# cysB (Transcriptional regulator for cysteine regulon), Klebsiella pneumoniae

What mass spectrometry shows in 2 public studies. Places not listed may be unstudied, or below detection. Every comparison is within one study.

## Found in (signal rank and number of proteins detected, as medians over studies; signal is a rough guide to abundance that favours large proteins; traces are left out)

cultured cells: rank 710 of 1900 (2 studies, 560 to 860)

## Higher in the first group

PaDBS1R1-resistant Klebsiella pneumoniae grown in LB medium vs PaDBS1R1-sensitive Klebsiella pneumoniae grown in LB medium | resistant vs sensitive strain, both grown with 5.8 µmol/L PaDBS1R1 | 1.7x (n=3)

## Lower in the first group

PaDBS1R1-sensitive Klebsiella pneumoniae grown in LB medium | PaDBS1R1 (5.8 µmol/L) vs untreated, in sensitive strain | 1.6x (n=3)